FMT1 (Methionyl-tRNA formyltransferase, mitochondrial) in Saccharomyces cerevisiae [P32785]

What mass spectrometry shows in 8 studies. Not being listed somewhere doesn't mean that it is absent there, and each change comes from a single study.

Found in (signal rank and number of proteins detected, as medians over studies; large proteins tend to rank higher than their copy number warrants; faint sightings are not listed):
* cultured cells  no. 2500 of 4000 (6 studies, 1900 to 3000)

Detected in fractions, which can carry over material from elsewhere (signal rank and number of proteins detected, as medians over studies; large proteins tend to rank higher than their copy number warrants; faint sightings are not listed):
* cultured cells, mitochondria  no. 800 of 2800 (1 study)

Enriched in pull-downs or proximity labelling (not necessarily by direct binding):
* anti-FLAG pull-downs from Saccharomyces cerevisiae cells; FLAG-tagged Jlp2 pull-down vs HA-tagged Jlp2 control: 5× (n=4)